Protein abundance in wild-type Arabidopsis thaliana (Col-0) leaves under normal light (1 to 224 of 3142)

Leaves were taken from 5-week-old Columbia-0 plants grown in short days (10 h light) at about 75 µmol photons m⁻² s⁻¹, before any high-light treatment. Whole-leaf protein was extracted in SDS, digested with trypsin and measured by label-free mass spectrometry.

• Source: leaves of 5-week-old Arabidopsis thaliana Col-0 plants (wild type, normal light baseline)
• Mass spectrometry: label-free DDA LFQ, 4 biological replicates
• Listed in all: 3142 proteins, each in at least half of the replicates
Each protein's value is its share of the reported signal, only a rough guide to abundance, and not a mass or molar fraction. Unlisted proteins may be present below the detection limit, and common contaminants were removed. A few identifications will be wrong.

Ribulose bisphosphate carboxylase large chain (rbcL) [O03042]: 17%; Ribulose bisphosphate carboxylase/oxygenase activase, chloroplastic (RCA) [P10896]: 4.2%; ATP synthase subunit alpha, chloroplastic (atpA) [P56757]: 3.2%; ATP synthase subunit beta, chloroplastic (atpB) [P19366]: 2.7%; Photosystem II CP43 reaction center protein (psbC) [P56778]: 2.1%; Oxygen-evolving enhancer protein 2-1, chloroplastic (PSBP1) [Q42029]: 1.7%; Photosystem II CP47 reaction center protein (psbB) [P56777]: 1.5%; Ribulose bisphosphate carboxylase small subunit 1A, chloroplastic (RBCS-1A) [P10795]: 1.5%; Oxygen-evolving enhancer protein 1-1, chloroplastic (PSBO1) [P23321]: 1.4%; Photosystem II D2 protein (psbD) [P56761]: 1.3%; Elongation factor 1-alpha (At1g07920) [AT1G07920]: 1.1%; Phosphoglycerate kinase 1, chloroplastic (PGK1) [Q9LD57]: 1%; Transketolase-1, chloroplastic (TKL-1) [Q8RWV0]: 0.99%.
Glutamine synthetase, chloroplastic/mitochondrial (GLN2) [Q43127]: 0.9%; Beta carbonic anhydrase 1, chloroplastic (BCA1) [P27140]: 0.88%; Fructose-bisphosphate aldolase 2, chloroplastic (FBA2) [Q944G9]: 0.87%; Glyceraldehyde-3-phosphate dehydrogenase GAPB, chloroplastic (GAPB) [P25857]: 0.84%; Photosystem I P700 chlorophyll a apoprotein A1 (psaA) [P56766]: 0.81%; AT1G15820: 0.79%; Photosystem II protein D1 (psbA) [P83755]: 0.78%; Elongation factor Tu, chloroplastic (TUFA) [P17745]: 0.68%; Chlorophyll a-b binding protein CP26, chloroplastic (LHCB5) [Q9XF89]: 0.62%; Chlorophyll a-b binding protein CP29.1, chloroplastic (LHCB4.1) [Q07473]: 0.6%; Chlorophyll a-b binding protein CP29.2, chloroplastic (LHCB4.2) [Q9XF88]: 0.58%; Ferredoxin-dependent glutamate synthase 1, chloroplastic/mitochondrial (GLU1) [Q9ZNZ7]: 0.58%; Sedoheptulose-1,7-bisphosphatase, chloroplastic (At3g55800) [P46283]: 0.56%.
Cytochrome f (petA) [P56771]: 0.54%; Photosystem II 22 kDa protein, chloroplastic (PSBS) [Q9XF91]: 0.51%; Myrosinase 1 (TGG1) [P37702]: 0.51%; Phosphoribulokinase, chloroplastic (At1g32060) [P25697]: 0.49%; Chaperonin 60 subunit alpha 1, chloroplastic (CPN60A1) [P21238]: 0.48%; ATP synthase gamma chain 1, chloroplastic (ATPC1) [Q01908]: 0.47%; Photosystem I P700 chlorophyll a apoprotein A2 (psaB) [P56767]: 0.47%; Oxygen-evolving enhancer protein 1-2, chloroplastic (PSBO2) [Q9S841]: 0.44%; Chloroplast stem-loop binding protein of 41 kDa b, chloroplastic (CSP41B) [Q9SA52]: 0.44%; Photosystem I reaction center subunit XI, chloroplastic (PSAL) [Q9SUI4]: 0.42%; Peptidyl-prolyl cis-trans isomerase CYP20-3, chloroplastic (CYP20-3) [P34791]: 0.42%; Photosystem I reaction center subunit III, chloroplastic (PSAF) [Q9SHE8]: 0.41%; ATP synthase subunit alpha, mitochondrial (At2g07698) [AT2G07698]: 0.37%.
20 kDa chaperonin, chloroplastic (CPN20) [O65282]: 0.37%; Fructose-bisphosphate aldolase 1, chloroplastic (FBA1) [Q9SJU4]: 0.37%; Glyceraldehyde-3-phosphate dehydrogenase GAPA1, chloroplastic (GAPA1) [P25856]: 0.37%; GDSL esterase/lipase ESM1 (ESM1) [Q9LJG3]: 0.35%; Serine hydroxymethyltransferase 1, mitochondrial (SHM1) [Q9SZJ5]: 0.34%; Polyprotein of EF-Ts, chloroplastic (PETs) [Q9SZD6]: 0.34%; Lipoxygenase 2, chloroplastic (LOX2) [P38418]: 0.34%; Elongation factor 2 (LOS1) [Q9ASR1]: 0.33%; Photosystem I reaction center subunit IV A, chloroplastic (PSAE1) [Q9S831]: 0.3%; Ferredoxin--NADP reductase, leaf isozyme 1, chloroplastic (LFNR1) [Q9FKW6]: 0.29%; 31 kDa ribonucleoprotein, chloroplastic (CP31A) [Q04836]: 0.29%; Photosystem II 10 kDa polypeptide, chloroplastic (PSBR) [P27202]: 0.28%; Photosystem I chlorophyll a/b-binding protein 3-1, chloroplastic (LHCA3) [Q9SY97]: 0.27%.
Aminomethyltransferase, mitochondrial (GDCST) [O65396]: 0.27%; Glutamate--glyoxylate aminotransferase 1 (GGAT1) [Q9LR30]: 0.27%; 5-methyltetrahydropteroyltriglutamate--homocysteine methyltransferase 1 (MS1) [O50008]: 0.27%; V-type proton ATPase catalytic subunit A (VHA-A) [O23654]: 0.27%; Patellin-1 (PATL1) [Q56WK6]: 0.27%; ATP synthase subunit beta-2, mitochondrial (At5g08690/At5g08670/At5g08680) [P83484]: 0.26%; Protein PLASTID TRANSCRIPTIONALLY ACTIVE 16, chloroplastic (PTAC16) [Q9STF2]: 0.25%; Elongation factor G, chloroplastic (CPEFG) [Q9SI75]: 0.24%; Calcium sensing receptor, chloroplastic (CAS) [Q9FN48]: 0.24%; Ferredoxin--NADP reductase, leaf isozyme 2, chloroplastic (LFNR2) [Q8W493]: 0.24%; Beta carbonic anhydrase 2, chloroplastic (BCA2) [P42737]: 0.24%; Glycine dehydrogenase (decarboxylating) 1, mitochondrial (GLDP1) [Q94B78]: 0.23%; Glycerate dehydrogenase HPR, peroxisomal (HPR) [Q9C9W5]: 0.23%.
Cytochrome b6 (petB) [P56773]: 0.23%; Cytochrome b559 subunit alpha (psbE) [P56779]: 0.22%; Oxygen-evolving enhancer protein 3-1, chloroplastic (PSBQ1) [Q9XFT3]: 0.22%; Glyceraldehyde-3-phosphate dehydrogenase GAPA2, chloroplastic (GAPA2) [Q9LPW0]: 0.22%; Fructose-1,6-bisphosphatase 1, chloroplastic (CFBP1) [P25851]: 0.22%; RNA-binding protein CP29B, chloroplastic (CP29B) [Q9ZUU4]: 0.21%; AT5G36790: 0.21%; Bifunctional enolase 2/transcriptional activator (ENO2) [P25696]: 0.2%; Peptidase A1 domain-containing protein (At5g07030) [AT5G07030]: 0.19%; Calcium-dependent protein kinase 11 (CPK11) [Q39016]: 0.19%; ADP,ATP carrier protein 1, mitochondrial (AAC1) [P31167]: 0.18%; Catalase-3 (CAT3) [Q42547]: 0.18%; Plasma membrane-associated cation-binding protein 1 (PCAP1) [Q96262]: 0.18%.
Germin-like protein subfamily 3 member 1 (GLP1) [P94040]: 0.18%; Chloroplast stem-loop binding protein of 41 kDa a, chloroplastic (CSP41A) [Q9LYA9]: 0.17%; Chlorophyll a-b binding protein 3, chloroplastic (LHCB3) [Q9S7M0]: 0.17%; ATP-dependent zinc metalloprotease FTSH 2, chloroplastic (FTSH2) [O80860]: 0.16%; Large ribosomal subunit protein uL3c (RPL3A) [Q9SKX4]: 0.16%; Glycolate oxidase 1 (GLO1) [Q9LRR9]: 0.16%; Myrosinase 2 (TGG2) [Q9C5C2]: 0.15%; ATP synthase subunit b, chloroplastic (atpF) [P56759]: 0.15%; Serine--glyoxylate aminotransferase (AGT1) [Q56YA5]: 0.15%; Chaperone protein ClpC1, chloroplastic (CLPC1) [Q9FI56]: 0.15%; Photosystem II stability/assembly factor HCF136, chloroplastic (HCF136) [O82660]: 0.15%; Photosystem I chlorophyll a/b-binding protein 2, chloroplastic (LHCA2) [Q9SYW8]: 0.15%; Glycolate oxidase 2 (GLO2) [Q9LRS0]: 0.15%.
Adenosylhomocysteinase 1 (SAHH1) [O23255]: 0.14%; Photosystem I reaction center subunit N, chloroplastic (PSAN) [P49107]: 0.14%; Heat shock protein 90-5, chloroplastic (HSP90-5) [Q9SIF2]: 0.14%; Malate dehydrogenase 2, peroxisomal (PMDH2) [Q9ZP05]: 0.14%; Oxygen-evolving enhancer protein 3-2, chloroplastic (PSBQ2) [Q41932]: 0.14%; Geranylgeranyl diphosphate reductase, chloroplastic (CHLP) [Q9CA67]: 0.14%; Large ribosomal subunit protein uL3z (ARP1) [P17094]: 0.14%; Ferredoxin-2, chloroplastic (FD2) [P16972]: 0.14%, detected in 3 of 4; Probable ribose-5-phosphate isomerase 3, chloroplastic (RPI3) [Q9S726]: 0.14%; Large ribosomal subunit protein uL1c (RPL1) [Q9LY66]: 0.14%; Photosystem I reaction center subunit psaK, chloroplastic (PSAK) [Q9SUI5]: 0.14%; Chlorophyll a-b binding protein 4, chloroplastic (LHCA4) [P27521]: 0.13%; Peroxiredoxin-2E, chloroplastic (PRXIIE) [Q949U7]: 0.13%.
UPF0603 protein At1g54780, chloroplastic (At1g54780) [Q9ZVL6]: 0.13%; Pyrophosphate-energized vacuolar membrane proton pump 1 (AVP1) [P31414]: 0.13%; Ribulose bisphosphate carboxylase small subunit 1B, chloroplastic (RBCS-1B) [P10796]: 0.13%; Rhodanese-like domain-containing protein 4, chloroplastic (STR4) [Q9M158]: 0.13%; Small ribosomal subunit protein cS22 (PSRP2) [Q8VYM4]: 0.13%; Small ribosomal subunit protein eS4z (RPS4A/RPS4B/RPS4D) [Q93VH9]: 0.13%; Uncharacterized protein At2g37660, chloroplastic (At2g37660) [O80934]: 0.13%; Plastid-lipid-associated protein 6, chloroplastic (PAP6) [Q9LW57]: 0.12%; Large ribosomal subunit protein bL12cx (RPL12C/RPL12A) [P36212]: 0.12%; Protochlorophyllide reductase B, chloroplastic (PORB) [P21218]: 0.12%; Monodehydroascorbate reductase 1, peroxisomal (MDAR1) [Q9LFA3]: 0.12%; Triosephosphate isomerase, chloroplastic (TIM) [Q9SKP6]: 0.12%; Early nodulin-like protein 2 (ENODL2) [Q9T076]: 0.11%.
Protein CURVATURE THYLAKOID 1A, chloroplastic (CURT1A) [O04616]: 0.11%; Fructose-bisphosphate aldolase 5, cytosolic (FBA5) [O65581]: 0.11%; Triosephosphate isomerase, cytosolic (CTIMC) [P48491]: 0.11%; Small ribosomal subunit protein eS8z (RPS8A) [Q93VG5]: 0.11%; Heat shock 70 kDa protein 1 (HSP70-1) [P22953]: 0.11%; Photosystem I reaction center subunit V, chloroplastic (PSAG) [Q9S7N7]: 0.11%; Photosystem I iron-sulfur center (psaC) [P62090]: 0.11%; Thiamine thiazole synthase, chloroplastic (THI1) [Q38814]: 0.11%; Protein MET1, chloroplastic (MET1) [Q94BS2]: 0.11%; Allene oxide synthase, chloroplastic (CYP74A) [Q96242]: 0.11%; Catalase-2 (CAT2) [P25819]: 0.11%; Patellin-2 (PATL2) [Q56ZI2]: 0.1%; Germin-like protein subfamily 3 member 3 (GER3) [P94072]: 0.1%.
NADPH-dependent alkenal/one oxidoreductase, chloroplastic (AOR) [Q9ZUC1]: 0.1%; Porphobilinogen deaminase, chloroplastic (HEMC) [Q43316]: 0.1%; Small ribosomal subunit protein bS1c (RPS1) [Q93VC7]: 0.098%; Thylakoid lumenal 29 kDa protein, chloroplastic (TL29) [P82281]: 0.097%; Glycine cleavage system H protein 3, mitochondrial (GDH3) [Q9LQL0]: 0.095%; Aquaporin PIP2-1 (PIP2-1) [P43286]: 0.094%; Chlorophyll a-b binding protein 6, chloroplastic (LHCA1) [Q01667]: 0.093%; Heat shock 70 kDa protein 6, chloroplastic (HSP70-6) [Q9STW6]: 0.092%; Phosphoglucomutase, chloroplastic (PGMP) [Q9SCY0]: 0.092%; Large ribosomal subunit protein uL5c (RPL5) [O04603]: 0.091%; Peptidyl-prolyl cis-trans isomerase CYP38, chloroplastic (CYP38) [Q9SSA5]: 0.091%; AT2G34430: 0.09%; Dihydrolipoyl dehydrogenase 1, mitochondrial (LPD1) [Q9M5K3]: 0.089%.
Phosphoenolpyruvate carboxylase 2 (PPC2) [Q5GM68]: 0.089%; Ketol-acid reductoisomerase, chloroplastic (At3g58610) [Q05758]: 0.089%; Glutamate synthase 1 [NADH], chloroplastic (GLT1) [Q9LV03]: 0.088%; Ribosome-recycling factor, chloroplastic (RRF) [Q9M1X0]: 0.088%; Nucleoside diphosphate kinase 1 (NDK1) [P39207]: 0.087%; Malate dehydrogenase 1, mitochondrial (At1g53240) [Q9ZP06]: 0.087%; Elongation factor 1-beta 2 (At5g19510) [Q9SCX3]: 0.087%; PGR5-like protein 1A, chloroplastic (PGRL1A) [Q8H112]: 0.086%; Large ribosomal subunit protein uL11c (RPL11) [Q9MAP3]: 0.086%; Phosphoglycerate kinase 3, cytosolic (PGK3) [Q9SAJ4]: 0.085%; Triose phosphate/phosphate translocator TPT, chloroplastic (TPT) [Q9ZSR7]: 0.085%; Glycine-rich RNA-binding protein 7 (RBG7) [Q03250]: 0.083%; Peroxiredoxin Q, chloroplastic (PRXQ) [Q9LU86]: 0.083%.
Cytosolic isocitrate dehydrogenase [NADP] (CICDH) [Q9SRZ6]: 0.083%; Uncharacterized protein At1g71500 (At1g71500) [AT1G71500]: 0.083%; Phosphoglycerate kinase 2, chloroplastic (At1g56190) [P50318]: 0.082%; Protein TIC 62, chloroplastic (TIC62) [Q8H0U5]: 0.082%; Large ribosomal subunit protein uL5y/uL5x/uL5w (RPL11B/RPL11A) [P42794]: 0.081%; Small ribosomal subunit protein uS5c (rps5) [P93014]: 0.081%; Heat shock 70 kDa protein 7, chloroplastic (HSP70-7) [Q9LTX9]: 0.08%; Glutamate decarboxylase 2 (GAD2) [Q42472]: 0.08%; Presequence protease 1, chloroplastic/mitochondrial (PREP1) [Q9LJL3]: 0.08%; Ferredoxin--nitrite reductase, chloroplastic (NIR1) [Q39161]: 0.079%; 2-Cys peroxiredoxin BAS1, chloroplastic (BAS1) [Q96291]: 0.076%; Trigger factor-like protein TIG, Chloroplastic (TIG) [Q8S9L5]: 0.076%; Translocase of chloroplast 159, chloroplastic (TOC159) [O81283]: 0.076%.
ATP synthase subunit delta, chloroplastic (ATPD) [Q9SSS9]: 0.075%; Mitochondrial dicarboxylate/tricarboxylate transporter DTC (DTC) [Q9C5M0]: 0.075%; S-adenosylmethionine synthase 4 (METK4) [Q9LUT2]: 0.074%; Protein RETICULATA-RELATED 4, chloroplastic (RER4) [Q94CJ5]: 0.074%; NADP-dependent glyceraldehyde-3-phosphate dehydrogenase (ALDH11A3) [Q1WIQ6]: 0.073%; Cytochrome b6-f complex iron-sulfur subunit, chloroplastic (petC) [Q9ZR03]: 0.073%; Translationally-controlled tumor protein 1 (TCTP1) [P31265]: 0.073%; Fructose-bisphosphate aldolase 8, cytosolic (FBA8) [Q9LF98]: 0.072%; Small ribosomal subunit protein uS3c (rps3) [P56798]: 0.072%; Cysteine proteinase RD21A (RD21A) [P43297]: 0.072%; Aquaporin TIP1-1 (TIP1-1) [P25818]: 0.072%; Endoplasmin homolog (HSP90-7) [Q9STX5]: 0.072%; Alpha-glucan phosphorylase 2, cytosolic (PHS2) [Q9SD76]: 0.072%.
ATPase b'-subunit (At4g32260) [AT4G32260]: 0.072%; Large ribosomal subunit protein uL6c (RPL6) [O23049]: 0.071%; Peptidyl-prolyl cis-trans isomerase CYP19-1 (CYP19-1) [Q38900]: 0.071%; 3-oxoacyl-[acyl-carrier-protein] synthase I, chloroplastic (KAS1) [P52410]: 0.07%; L-ascorbate peroxidase 1, cytosolic (APX1) [Q05431]: 0.069%; (thale cress) hypothetical protein (At5g44720) [AT5G44720]: 0.069%; Alcohol dehydrogenase class-3 (ADH2) [Q96533]: 0.068%; Fasciclin-like arabinogalactan protein 8 (FLA8) [O22126]: 0.068%; ATP-dependent zinc metalloprotease FTSH 5, chloroplastic (FTSH5) [Q9FH02]: 0.068%; Chaperonin 60 subunit beta 1, chloroplastic (CPN60B1) [P21240]: 0.068%; Large ribosomal subunit protein uL4c (RPL4) [O50061]: 0.068%; Cysteine synthase, chloroplastic/chromoplastic (OASB) [P47999]: 0.067%; Fructose-1,6-bisphosphatase, cytosolic (CYFBP) [Q9MA79]: 0.066%.
RNA-binding protein CP33, chloroplastic (CP33) [Q39061]: 0.066%; Monodehydroascorbate reductase, chloroplastic/mitochondrial (MDAR5) [P92947]: 0.066%; Large ribosomal subunit protein uL15c (RPL15) [P25873]: 0.066%; Glucose-1-phosphate adenylyltransferase large subunit 1, chloroplastic (ADG2) [P55229]: 0.064%; Uroporphyrinogen decarboxylase 2, chloroplastic (HEME2) [O22886]: 0.064%; Eukaryotic translation initiation factor 5A-2 (ELF5A-2) [Q93VP3]: 0.064%; Small ribosomal subunit protein uS2z (RPSaA) [Q08682]: 0.063%; 29 kDa ribonucleoprotein, chloroplastic (CP29A) [Q43349]: 0.062%; Cysteine synthase 1 (OASA1) [P47998]: 0.062%; Photosystem II reaction center protein H (psbH) [P56780]: 0.061%; CBBY-like protein (CBBY) [Q94K71]: 0.061%; Mitochondrial phosphate carrier protein 3, mitochondrial (MPT3) [Q9FMU6]: 0.061%; Malate dehydrogenase 1, cytoplasmic (MDH1) [P93819]: 0.061%.
Puromycin-sensitive aminopeptidase (MPA1) [Q8H0S9]: 0.061%; Enoyl-[acyl-carrier-protein] reductase [NADH], chloroplastic (MOD1) [Q9SLA8]: 0.06%; Assimilatory sulfite reductase (ferredoxin), chloroplastic (SIR) [Q9LZ66]: 0.06%; Large ribosomal subunit protein uL4y (RPL4D) [P49691]: 0.059%; Aspartate aminotransferase, chloroplastic (ASP5) [P46248]: 0.059%; Protein TIC110, chloroplastic (TIC110) [Q8LPR9]: 0.059%; Carbamoyl phosphate synthase arginine-specific large chain, chloroplastic (CARB) [Q42601]: 0.059%; 4-hydroxy-3-methylbut-2-en-1-yl diphosphate synthase (ferredoxin), chloroplastic (ISPG) [F4K0E8]: 0.058%; Large ribosomal subunit protein uL23z (RPL23AA/RPL23AB) [Q8LD46]: 0.058%; Large ribosomal subunit protein bL9c (RPL9) [P25864]: 0.058%; Small ribosomal subunit protein uS4z (RPS9B) [Q9LXG1]: 0.057%; Large ribosomal subunit protein uL6z/uL6y (RPL9B) [P49209]: 0.057%; Serine hydroxymethyltransferase 4 (SHM4) [O23254]: 0.057%.
Glycine dehydrogenase (decarboxylating) 2, mitochondrial (GLDP2) [O80988]: 0.057%; DEAD-box ATP-dependent RNA helicase 3, chloroplastic (RH3) [Q8L7S8]: 0.057%; Semialdehyde dehydrogenase family protein (At1g14810) [AT1G14810]: 0.056%.

Rubisco large and small subunits, Rubisco activase, the chloroplast ATP synthase and the photosystem II core and oxygen-evolving proteins lead the list, as expected for photosynthetic leaf tissue. The myrosinase TGG1 is also prominent, part of the glucosinolate–myrosinase defence system typical of the cabbage family.